YAP6 (AP-1-like transcription factor YAP6), Saccharomyces cerevisiae

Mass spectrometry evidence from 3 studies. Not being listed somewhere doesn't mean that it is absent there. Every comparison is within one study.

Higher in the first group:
Saccharomyces cerevisiae BY4741 cells; 2 h glycerol at 37°C vs glucose, wild type: 1.8× (n=4)

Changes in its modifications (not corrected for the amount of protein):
S175 phosphorylation (Q03935): Saccharomyces cerevisiae wild-type cells grown in synthetic dextrose complete medium; nitrogen starvation vs exponential growth, wild type: 2× higher (n=6)
S34 phosphorylation (Q03935): Saccharomyces cerevisiae cells grown in synthetic dextrose complete medium; rapamycin for 1 h vs untreated, in npr1 deletion cells: 1.7× higher (n=3)